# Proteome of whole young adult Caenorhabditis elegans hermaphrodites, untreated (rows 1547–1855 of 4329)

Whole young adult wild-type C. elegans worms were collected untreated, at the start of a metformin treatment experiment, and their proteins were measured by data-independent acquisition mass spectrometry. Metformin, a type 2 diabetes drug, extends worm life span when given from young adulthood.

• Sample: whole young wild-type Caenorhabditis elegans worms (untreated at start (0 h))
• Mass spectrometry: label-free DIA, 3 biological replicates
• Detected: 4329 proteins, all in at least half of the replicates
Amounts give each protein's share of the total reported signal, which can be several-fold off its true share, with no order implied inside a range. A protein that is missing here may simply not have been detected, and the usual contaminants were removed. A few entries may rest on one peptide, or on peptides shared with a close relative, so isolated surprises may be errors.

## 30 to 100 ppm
gene	accession	description
acdh-11	Q9XWZ2	Acyl-CoA dehydrogenase family member 11
acl-1	Q93841	Putative 1-acyl-sn-glycerol-3-phosphate acyltransferase acl-1
alh-10	Q18822	Aldehyde dehydrogenase domain-containing protein
anp-1	Q1HB04	Aminopeptidase
aos-1	Q17820	SUMO-activating enzyme subunit aos-1
apb-1	Q9N4F3	AP complex subunit beta
aps-1	O16369	AP complex subunit sigma
apy-1	Q19202	Apyrase apy-1
arl-8	G5EDC6	ADP-ribosylation factor-like protein 8B
arrd-25	Q17624	Arrestin C-terminal-like domain-containing protein
art-1	Q9N5Y2	Probable very-long-chain enoyl-CoA reductase art-1
arx-7	O61861	Actin-related protein 2/3 complex subunit 5
atg-3	Q9N369	Ubiquitin-like-conjugating enzyme ATG3
B0035.15	Q17439	Uncharacterized protein B0035.15
B0035.3	Q17432	Macro domain-containing protein
B0205.8	O61743	TFG domain-containing protein
B0379.1	Q9XU45	Uncharacterized protein
B0395.3	Q17499	Choline/carnitine acyltransferase domain-containing protein
B0403.3	Q11077	Uncharacterized protein B0403.3
B0495.5	Q09214	Uncharacterized protein B0495.5
B0495.7	Q09216	Putative endoplasmic reticulum metallopeptidase 1-A
B0511.6	O61815	ATP-dependent RNA helicase
bca-1	Q22460	Beta carbonic anhydrase 1
brp-1	Q9U1S2	Bypass of Response to Pheromone in yeast
byn-1	Q20932	Uncharacterized protein byn-1
C01B10.3	Q17543	Endonuclease/exonuclease/phosphatase family protein
C08B11.9	Q09227	Uncharacterized protein C08B11.9
C08F8.9	Q7YX96	Uncharacterized protein
C13F10.7	O01489	CCHC-type domain-containing protein
C18B2.4	Q18075	GRAM domain-containing protein
C24D10.6	O44133	CHCH domain-containing protein
C25A1.20	E2JL03	Proteasome assembly chaperone 3
C26B9.5	Q18198	Serine protease K12H4.7
C29H12.2	Q18315	Sugar phosphate transporter domain-containing protein
C32E8.9	P91130	Ethylmalonyl-CoA decarboxylase
C40H1.7	Q9BIA1	
C52B9.4	Q22938	GOST seven transmembrane domain-containing protein
C55A6.12	Q5FC47	THAP4-like heme-binding beta-barrel domain-containing protein
cash-1	G5EE12	Striatin N-terminal domain-containing protein
cbs-1	G5EFH8	Cystathionine beta-synthase cbs-1
ccdc-47	Q23382	PAT complex subunit CCDC47
cdap-2	Q6A573	SH3 domain-containing protein
cdc-42	Q05062	Cell division control protein 42 homolog
cdd-1	Q22922	Cytidine deaminase
cdk-1	P34556	Cyclin-dependent kinase 1
cee-1	Q19824	Conserved Edge Expressed protein
CELE_D1086.3	O17725	T20D4.11-like domain-containing protein
CELE_E04F6.9	Q19064	Periplasmic protein
CELE_F08F3.4	Q22945	L-threonine 3-dehydrogenase, mitochondrial
CELE_F10C1.9	A0A078BPH9	Lamin
CELE_F10E7.5	Q19302	Ribosome assembly factor mrt4
CELE_F13G3.10	G5ECC1	Nascent polypeptide-associated complex subunit alpha-like UBA domain-containing protein
CELE_F18A1.7	Q19536	Chondroitin proteoglycan 4 domain-containing protein
CELE_F21C10.9	Q19661	N-acetyltransferase domain-containing protein
CELE_F25E2.2	G4SF79	Abnormal cell migration protein 18-like fibronectin type I domain-containing protein
CELE_F26F4.12	Q95QI6	ANK_REP_REGION domain-containing protein
CELE_F28H7.3	Q19891	Fungal lipase-type domain-containing protein
CELE_F29C6.1	G5ECA2	TCTP domain-containing protein
CELE_F32H5.1	P91991	Peptidase C1A papain C-terminal domain-containing protein
CELE_F35F10.5	Q9GYU3	DUF19 domain-containing protein
CELE_F36A2.3	G5EDM5	Malate dehydrogenase
CELE_F38A1.8	G4RYA5	SRP54-type proteins GTP-binding domain-containing protein
CELE_F38A5.2	H2KZA2	TraB domain-containing protein
CELE_F40G9.17	C0Z1Y9	26S proteasome non-ATPase regulatory subunit 10
CELE_F42F12.4	Q20340	Acireductone dioxygenase
CELE_F44E7.9	O16254	Rab5-interacting protein
CELE_F46C5.9	G5EFD7	WD_REPEATS_REGION domain-containing protein
CELE_F46G10.1	Q20476	BTB domain-containing protein
CELE_F48C1.6	O01572	OCIA domain-containing protein
CELE_F49C12.12	Q20589	Ribonuclease kappa
CELE_F49C12.7	Q20584	CHK kinase-like domain-containing protein
CELE_F49C12.9	P90879	UBA domain-containing protein
CELE_F52B5.2	Q20643	Protein kinase domain-containing protein
CELE_F52C12.2	Q95X18	18S rRNA aminocarboxypropyltransferase
CELE_F55A11.1	Q20796	EF-hand domain-containing protein
CELE_F55B11.2	O17891	DUF19 domain-containing protein
CELE_F56C9.6	A8WFF4	LsmAD domain-containing protein
CELE_H06H21.8	Q7YXH1	CHK kinase-like domain-containing protein
CELE_H06I04.3	Q5CCJ2	Putative rRNA methyltransferase
CELE_K04C2.2	Q21210	DNA polymerase V
CELE_K07A1.10	P90915	Large ribosomal subunit protein mL64
CELE_K07C5.2	Q21274	NADP-dependent oxidoreductase domain-containing protein
CELE_K08D12.3	Q966I7	CCHC-type domain-containing protein
CELE_K09G1.1	Q95ZR6	MARVEL domain-containing protein
CELE_M04F3.4	Q95Y96	EF-hand domain-containing protein
CELE_M106.3	Q0G839	Prostaglandin reductase 2
CELE_M142.5	Q21541	AD domain-containing protein
CELE_R09F10.8	Q23031	DOMON domain-containing protein
CELE_R12E2.13	O61793	MIR domain-containing protein
CELE_R13A5.10	Q95Y87	CMP/dCMP-type deaminase domain-containing protein
CELE_T03G6.3	Q22129	Ectonucleotide pyrophosphatase/phosphodiesterase family member 6
CELE_T04C12.11	F5GUG4	LITAF domain-containing protein
CELE_T04G9.7	Q9TXQ6	DUF148 domain-containing protein
CELE_T07D3.9	H2L0J4	HotDog ACOT-type domain-containing protein
CELE_T12B3.3	Q9UAW8	GP-PDE domain-containing protein
CELE_T12D8.10	Q69ZI6	BolA family protein
CELE_T19D12.4	O76836	VWFA domain-containing protein
CELE_T22C1.6	Q22666	Transport and Golgi organization protein 1 homolog
CELE_T26E3.4	O18131	RWD domain-containing protein
CELE_W02H5.8	Q9N5C4	Triokinase/FMN cyclase
CELE_W04B5.3	H2KZL1	Galectin
CELE_W05B5.1	F5GUG6	Uncharacterized protein
CELE_W06A7.2	Q23186	Uncharacterized protein
CELE_W07E11.1	K8F7V7	glutamate synthase (NADH)
CELE_Y106G6H.14	Q9U2Z5	Osteoclast-stimulating factor 1
CELE_Y25C1A.13	Q9TYL2	Delta(3,5)-Delta(2,4)-dienoyl-CoA isomerase, mitochondrial
CELE_Y38F2AR.12	A0A9S2	5-oxoprolinase
CELE_Y39G10AR.9	G4SF15	WD_REPEATS_REGION domain-containing protein
CELE_Y43F8C.7	Q9XWP1	ER membrane protein complex subunit 10
CELE_Y45G5AL.1	H2L0K4	Late endosomal/lysosomal adaptor and MAPK and MTOR activator 1
CELE_Y47G6A.18	Q9N3S8	Golgi phosphoprotein 3 homolog sauron
CELE_Y49E10.16	E9P8A5	Fungal lipase-type domain-containing protein
CELE_Y53G8AR.9	Q9N3F7	C3H1-type domain-containing protein
CELE_Y54F10AR.1	Q965T2	Phosphatidylinositol transfer protein N-terminal domain-containing protein
CELE_Y54G11A.17	C0Z3L6	L51_S25_CI-B8 domain-containing protein
CELE_Y59A8B.8	Q9NEQ8	Gamma-soluble NSF attachment protein
CELE_Y82E9BR.14	Q9BKS2	Glycolipid transfer protein domain-containing protein
CELE_ZK546.2	Q23526	Disease resistance R13L4/SHOC-2-like LRR domain-containing protein
cest-2.2	Q23273	Carboxylesterase type B domain-containing protein
cfim-1	Q93716	Cleavage and polyadenylation specificity factor subunit 5
chpf-1	Q23643	EF-hand domain-containing protein
cks-1	Q17868	Cyclin-dependent kinases regulatory subunit
clec-150	O44871	C-type lectin domain-containing protein
cni-1	Q22361	Protein cornichon homolog 1
col-106	Q8MXT6	Nematode cuticle collagen N-terminal domain-containing protein
col-122	Q22183	Nematode cuticle collagen N-terminal domain-containing protein
cpf-2	O45577	RRM domain-containing protein
cra-1	Q21986	N-terminal acetyltransferase B complex subunit NAA25 homolog
csn-1	Q9GS00	COP9 signalosome complex subunit 1
csn-3	Q9N425	COP9 signalosome complex subunit 3
csn-4	Q9N359	COP9 signalosome complex subunit 4
ctb-1	P24890	Cytochrome b
cyn-6	P52014	Peptidyl-prolyl cis-trans isomerase 6
cyp-25a2	Q27476	Cytochrome P450
cyp-31a2	G5EGT6	CYtochrome P450 family
deps-1	Q9N303	P-granule-associated protein deps-1
dhs-11	Q9XX28	
dhs-13	O16619	DeHydrogenases, Short chain
dhs-21	Q21929	L-xylulose reductase
dhs-26	Q23612	DeHydrogenases, Short chain
did-2	Q9TXI3	Charged multivesicular body protein 1b
disl-2	Q09568	DIS3-like exonuclease 2
dlat-2	O45279	2-oxoacid dehydrogenase acyltransferase catalytic domain-containing protein
dnc-3	Q965K5	DyNactin Complex component
dnj-11	Q94216	DnaJ homolog subfamily C member 2
dnj-20	Q8MPX3	DnaJ homolog dnj-20
dnj-7	P91189	J domain-containing protein
dsc-4	G5ECG7	Microsomal triglyceride transfer protein homolog
dur-1	H9G2U2	Dauer Up-Regulated
dyn-1	P39055	Dynamin
ebp-2	Q9XXA2	Calponin homology domain-containing protein
eel-1	Q9GUP2	HECT-type E3 ubiquitin transferase
elc-1	Q9BKS1	Elongin-C
emc-2	O76630	ER membrane protein complex subunit 2
emc-5	E1B6R8	Membrane magnesium transporter
ent-2	Q93871	Equilibrative nucleoside transporter 3
erp-44.2	Q17688	Endoplasmic reticulum resident protein 44.2
exos-3	Q93830	Exosome complex component RRP40
F22B5.10	Q19714	Calcium load-activated calcium channel homolog
F40F8.1	Q20230	UMP-CMP kinase 2
F42H10.3	P34416	LIM and SH3 domain protein F42H10.3
F44E2.8	P34438	Uncharacterized protein F44E2.8
F46B6.12	Q9BI88	UPF0587 protein F46B6.12
far-3	Q19478	Fatty-acid and retinol-binding protein 1
faxc-1	Q9NA74	GST N-terminal domain-containing protein
fdx-2	Q9NA32	2Fe-2S ferredoxin-type domain-containing protein
fkb-3	O16309	peptidylprolyl isomerase
fln-2	A0A0K3AW96	Calponin-homology (CH) domain-containing protein
frl-1	Q9BL72	GBD/FH3 domain-containing protein
gcs-1	Q20117	Glutamate--cysteine ligase
gei-15	G4SI07	GEX Interacting protein
gldi-2	H2KZX4	EGF-like domain-containing protein
glh-2	Q966L9	ATP-dependent RNA helicase glh-2
glod-4	Q09253	Glyoxalase 1
glrx-21	Q9N4P2	Glutaredoxin domain-containing protein
glt-1	Q10901	Excitatory amino acid transporter
gnrr-5	O44536	G-protein coupled receptors family 1 profile domain-containing protein
grsp-2	C6KRI7	Glycine-rich cell wall structural protein 1.8-like
grsp-4	P91207	Glycine Rich Secreted Protein
gsp-1	Q27497	Serine/threonine-protein phosphatase PP1-alpha
gst-39	Q9NAB0	glutathione transferase
gst-6	P91252	Probable glutathione S-transferase 6
gstk-1	Q09652	Glutathione S-transferase kappa 1
heh-1	O17271	Putative protein heh-1
hsp-75	Q2L6Y6	Histidine kinase/HSP90-like ATPase domain-containing protein
hxk-2	Q9XU15	Phosphotransferase
icln-1	G5EFZ5	Methylosome subunit pICln
ifa-3	Q21065	Intermediate filament protein ifa-3
ifc-2	Q21067	Intermediate filament protein ifc-2
ile-2	Q22170	L-type lectin-like domain-containing protein
imph-1	K8FE02	K Homology domain-containing protein
inx-3	Q19746	Innexin-3
itsn-1	Q9U2T9	Intersectin-1
K07C11.7	Q21268	UPF0046 protein K07C11.7
kola-4	Q9XUT9	VWFA domain-containing protein
lbp-4	Q23092	Fatty acid-binding protein homolog 4
lep-2	Q9N373	E3 ubiquitin-protein ligase makorin
letm-1	Q9XVL7	Mitochondrial proton/calcium exchanger protein
lis-1	Q9NDC9	Lissencephaly-1 homolog
lsm-4	Q19952	Probable U6 snRNA-associated Sm-like protein LSm4
lsm-5	O18694	U6 snRNA-associated Sm-like protein LSm5
lsm-8	Q95XD4	U6 snRNA-associated Sm-like protein LSm8
ltah-1.2	O44183	Peptidase M1 leukotriene A4 hydrolase/aminopeptidase C-terminal domain-containing protein
lys-8	Q09975	LYSozyme
mca-2	Q9TYP9	Calcium-transporting ATPase
mcm-4	Q95XQ8	DNA replication licensing factor mcm-4
mct-4	H2L0E5	Major facilitator superfamily (MFS) profile domain-containing protein
mif-1	Q9U228	L-dopachrome isomerase
mlp-1	H2KZV8	Cysteine-rich protein 1
mop-25.1	Q21643	MO25 (MOuse embryo scaffolding Protein) homolog
mpst-3	Q9XTW9	thiosulfate sulfurtransferase
mrpl-1	Q7KPW7	39S ribosomal protein L1, mitochondrial
mrpl-15	Q9BPN6	Large ribosomal subunit protein uL15m
mrpl-54	O17839	Large ribosomal subunit protein mL54
mrps-18.c	Q22483	28S ribosomal protein S18c, mitochondrial
mtr-4	Q23223	mRNA transport homolog 4
mvk-1	Q9N4Z7	GHMP kinase C-terminal domain-containing protein
nas-11	Q21432	Zinc metalloproteinase nas-11
nasp-1	Q17886	Protein NASP homolog 1
nck-1	Q95PW9	NCK (Non-Catalytic region of tyrosine Kinase) adaptor protein family
ndub-5	H2KYV1	NADH dehydrogenase [ubiquinone] 1 beta subcomplex subunit 5, mitochondrial
nid-1	C7FZU3	Nidogen
nlp-40	Q9N4D8	Neuropeptide-like peptides nlp-40
npp-10	G5EEH9	Nuclear pore complex protein Nup98-Nup96
npp-11	O01576	Nsp1_C domain-containing protein
npp-16	Q7K6X4	Nuclear pore complex protein npp-16
nspg-13	Q95Y28	DUF19 domain-containing protein
nsun-1	Q9TYV5	26S rRNA (cytosine-C(5))-methyltransferase nsun-1
nxf-1	Q9XVS7	Nuclear RNA export factor 1
oaz-1	Q9NHZ6	Ornithine decarboxylase antizyme
oma-1	G5EC86	CCCH-type zinc finger protein oma-1
ost-1	P34714	SPARC
pat-4	Q9TZC4	Integrin-linked protein kinase homolog pat-4
pcp-1	P34610	Putative serine protease pcp-1
pfas-1	Q19311	Probable phosphoribosylformylglycinamidine synthase
pho-1	Q19076	Intestinal acid phosphatase
pid-3	O76616	Protein pid-3
plst-1	U4PBU8	Calponin-homology (CH) domain-containing protein
prp-8	P34369	Pre-mRNA-splicing factor 8 homolog
prx-14	Q93930	Peroxisomal membrane protein PEX14
ptpn-22	Q95Y26	Protein-tyrosine-phosphatase
R05D3.9/R05D3.10	P34542	Uncharacterized protein R05D3.9
R09H10.3	Q21882	Probable 5-hydroxyisourate hydrolase R09H10.3
ragc-1	G5EGB3	Ras-related GTP-binding protein C
ran-2	P34342	Ran GTPase-activating protein 2
ran-5	Q21961	RanBD1 domain-containing protein
rfc-2	O44175	Replication factor C subunit 2
rml-4	Q17556	dTDP-D-glucose 4,6-dehydratase
rnp-5	Q21155	RRM domain-containing protein
rpb-5	Q9N5K2	DNA-directed RNA polymerases I, II, and III subunit RPABC1
rpb-8	Q19826	Probable DNA-directed RNA polymerases I, II, and III subunit RPABC3
rsd-3	Q18453	ENTH domain-containing protein
rsks-1	Q9NAH6	Ribosomal protein S6 kinase beta
rsp-8	Q9XTZ2	RRM domain-containing protein
ruvb-2	Q9GZH2	RuvB-like 2
sams-4	P50306	Probable S-adenosylmethionine synthase 4
sds-22	P45969	Protein phosphatase 1 regulatory subunit SDS22 homolog
sel-9	O17528	Suppressor/enhancer of lin-12 protein 9
sftb-2	O16997	PSP proline-rich domain-containing protein
skr-3	G5EE67	Skp1-related protein
skr-7	G5EDY3	Skp1-related protein
slc-25a10	G5EE96	Mitochondrial dicarboxylate carrier
snap-1	Q18921	Alpha-soluble NSF attachment protein
snrp-200	Q9U2G0	U5 small nuclear ribonucleoprotein 200 kDa helicase
spg-7	Q9N3T5	AFG3-like protein spg-7
spt-16	Q9N5R9	FACT complex subunit spt-16
sqt-1	P12114	Cuticle collagen sqt-1
srlf-31	Q23614	SXP/RAL-2 family protein Ani s 5-like cation-binding domain-containing protein
srpa-68	Q20822	Signal recognition particle subunit SRP68
srpa-72	P91240	Signal recognition particle subunit SRP72
ssp-35	Q20815	MSP domain-containing protein
strl-1	O17883	Steroidogenic acute regulatory-like protein 1
sun-1	Q20924	Sun domain-containing protein 1
sur-6	G5EDR3	Serine/threonine-protein phosphatase 2A regulatory subunit sur-6
swsn-1	G5EF87	SWI/SNF complex subunit SMARCC2
swsn-3	Q9BL39	HMG box domain-containing protein
T27F2.1	Q22836	Uncharacterized protein T27F2.1
tag-225	Q21265	Putative metalloproteinase inhibitor tag-225
tbb-4	P41937	Tubulin beta-4 chain
tin-10	Q9Y0V6	Mitochondrial import inner membrane translocase subunit Tim10
tni-4	O44572	Troponin I 4
tnt-3	B9WRS6	TropoNin T
tomm-70	Q02335	Mitochondrial import receptor subunit tomm-70
top-2	Q23670	DNA topoisomerase 2 top-2
tpxl-1	G5EDE7	TPX2 domain-containing protein
ttll-12	Q09512	Tubulin--tyrosine ligase-like protein 12
ttr-45	Q2EEM8	Transthyretin-like family protein
ttr-5	Q03575	Transthyretin-like protein 5
ttr-8	Q95Y93	Transthyretin-like family protein
ufd-3	G5EES6	Ubiquitin fusion degradation protein 3 homolog
ugt-19	Q9TYY5	glucuronosyltransferase
ugt-23	Q93242	UDP-glucuronosyltransferase
ugt-46	Q10941	Putative UDP-glucuronosyltransferase ugt-46
ugt-49	Q17399	UDP-glucuronosyltransferase
ule-2	Q067X2	Uterine Lumin Expressed/locailized
unc-132	H2L0N0	NadR/Ttd14 AAA domain-containing protein
unc-97	P50464	LIM domain-containing protein unc-97
vps-20	Q9BL60	Charged multivesicular body protein 6
vps-35	Q21053	Vacuolar protein sorting-associated protein 35
vwa-8	Q19346	VWFA domain-containing protein
wbp-2	Q18966	GRAM domain-containing protein
Y45F10C.4	O45944	UPF0375 protein Y45F10C.4
Y52B11A.8	Q9U256	Phospholipase A2-like protein Y52B11A.8
zig-7	O44730	Zwei Ig domain protein zig-7
ZK1127.4	Q23402	Protein BCCIP homolog
ZK512.4	P34642	Signal recognition particle 9 kDa protein
zmp-4	Q23227	Peptidase metallopeptidase domain-containing protein
znf-706	G5EDA6	Nx
zwl-1	Q95XP9	Protein zwilch homolog